== I79_024025, NHP2-like protein 1, Cricetulus griseus ==

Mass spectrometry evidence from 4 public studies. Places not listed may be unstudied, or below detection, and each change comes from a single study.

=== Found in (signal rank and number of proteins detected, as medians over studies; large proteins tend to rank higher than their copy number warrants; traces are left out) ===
- CHO-K1 cells | rank 510 of 4400 (3 studies, 380 to 950)
- CHO-K1GS cells | rank 960 of 4700 (1 study)

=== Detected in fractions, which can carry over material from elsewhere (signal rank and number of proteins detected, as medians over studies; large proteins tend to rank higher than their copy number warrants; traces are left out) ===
- CHO cells, subcellular fractions pooled | rank 630 of 4600 (1 study)